== SOD1, Superoxide dismutase [Cu-Zn] in Bos taurus ==

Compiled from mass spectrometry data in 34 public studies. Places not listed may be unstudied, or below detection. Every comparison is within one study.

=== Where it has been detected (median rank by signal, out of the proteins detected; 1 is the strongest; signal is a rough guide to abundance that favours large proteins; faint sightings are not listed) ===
- vitreous humor	#21 of 1200 (1 study)
- testis	#49 of 4400 (1 study)
- liver	#28 of 720 (1 study)
- rumen wall	#38 of 560 (1 study)
- kidney	#150 of 5200 (1 study)
- corpus luteum	#96 of 1700 (1 study)
- arcuate nucleus	#160 of 4300 (1 study)
- granulosa cells	#170 of 4100 (1 study)
- cerebral cortex	#140 of 1200 (1 study)
- skeletal muscle	#100 of 580 (2 studies)
- endometrial epithelial cells	#180 of 1700 (1 study)
- sperm	#190 of 1700 (3 studies, 110 to 280)
- myoblasts	#320 of 4800 (1 study)
- oocytes	#130 of 560 (1 study)
- longissimus thoracis muscle	#140 of 600 (1 study)
- cumulus cells	#270 of 2100 (1 study)
- milk (Bos mutus with Bos taurus)	#120 of 410 (1 study)
- 4-6 cell embryo	#270 of 1600 (1 study)
- blood serum	#200 of 400 (1 study)
- milk	#200 of 410 (2 studies, 140 to 260)
- submandibular gland	#550 of 3100 (1 study)
- 8-12 cell embryo	#410 of 1600 (1 study)
- embryo	#660 of 1700 (1 study)
- blastocyst	#950 of 2200 (2 studies, 830 to 1100)
- anterior pituitary	#1400 of 3800 (1 study)
- rumen epithelium	#1300 of 3000 (1 study)

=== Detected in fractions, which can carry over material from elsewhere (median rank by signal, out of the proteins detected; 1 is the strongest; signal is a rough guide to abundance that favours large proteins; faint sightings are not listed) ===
- seminal plasma, extracellular vesicles	#87 of 1800 (1 study)
- milk, extracellular vesicles	#88 of 500 (2 studies, 72 to 100)
- rod outer segments, membranes	#220 of 2900 (1 study)
- fetal bovine serum, small extracellular vesicles	#120 of 800 (1 study)
- liver, membranes	#140 of 1000 (1 study)
- lens cortex, soluble fraction	#140 of 710 (1 study)
- uterine fluid, extracellular vesicles	#610 of 2100 (1 study)

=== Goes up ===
- estrous cycle day 8-12 vs day 5-7, in corpus luteum of German Fleckvieh dairy cows: 2.5× (n=8)
- conventional differentiation medium vs undifferentiated myoblasts in myoblast medium, in primary bovine myoblast lines derived from skeletal muscle and expanded in culture: 3.3× (n=2)

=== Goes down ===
- heat inactivation after EV depletion vs no heat inactivation, in small extracellular vesicles isolated by ultracentrifugation from foetal bovine serum: 3.4× (n=3)
- heat inactivation after EV depletion vs heat inactivation before EV depletion, in small extracellular vesicles isolated by ultracentrifugation from foetal bovine serum: 5.4× (n=3)

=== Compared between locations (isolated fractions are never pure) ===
- outer cortex region 1 vs outer cortex region 2, in soluble fraction of lens cortex fiber cells from bovine lenses: 1.8× lower (n=4)